# Oryza sativa OsJ_05390 (FAD/NAD(P)-binding domain-containing protein)

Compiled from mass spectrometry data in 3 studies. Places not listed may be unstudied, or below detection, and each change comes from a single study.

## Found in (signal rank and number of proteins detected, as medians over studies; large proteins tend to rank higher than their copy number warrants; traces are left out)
• leaf	rank 2500 of 7700 (2 studies, 1500 to 3600)
• seed	rank 3500 of 6000 (1 study)

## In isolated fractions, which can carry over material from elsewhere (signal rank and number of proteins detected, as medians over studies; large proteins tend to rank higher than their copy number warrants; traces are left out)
• etiolated seedling, plasma membrane	rank 430 of 1500 (1 study)

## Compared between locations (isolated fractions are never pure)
• Oryza sativa; seed vs leaf: 3.5× lower (n=3)